ADPRS ADP-ribosylserine hydrolase, Sus scrofa

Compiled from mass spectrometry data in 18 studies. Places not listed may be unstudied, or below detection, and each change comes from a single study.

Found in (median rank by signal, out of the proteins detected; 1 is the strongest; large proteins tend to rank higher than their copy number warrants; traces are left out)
- pancreas [rank 980 of 6500 (2 studies, 820 to 1100)]
- fermented sausage (Sus scrofa with Lactococcus lactis) [rank 660 of 1900 (1 study)]
- liver [rank 1400 of 5600 (1 study)]
- heart left ventricle [rank 1100 of 3500 (1 study)]
- IPEC-J2 cells [rank 860 of 2000 (1 study)]
- endometrium [rank 1400 of 5100 (1 study)]
- longissimus dorsi muscle [rank 1500 of 5100 (1 study)]
- artery [rank 1200 of 2100 (1 study)]
- lung [rank 1800 of 4600 (1 study)]
- skeletal muscle [rank 1500 of 3000 (1 study)]
- airway leukocytes [rank 1300 of 2400 (1 study)]
- kidney [rank 1600 of 3300 (1 study)]
- lung [rank 1800 of 4200 (2 studies, 1300 to 2300)]
- cerebral cortex [rank 2100 of 4600 (1 study)]
- lung lower lobe [rank 1800 of 3200 (1 study)]
- caudate nucleus [rank 2400 of 5100 (1 study)]
- pancreatic ductal organoids [rank 3100 of 8300 (1 study)]
- lung upper lobe [rank 1900 of 2900 (1 study)]
- anterior pituitary cells [rank 3600 of 6400 (1 study)]

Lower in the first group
- Duchenne muscular dystrophy model (DMD exon 52 deletion) vs wild type — skeletal muscle (tibialis cranialis) of 3.5-month-old pigs — 1.6× (n=3)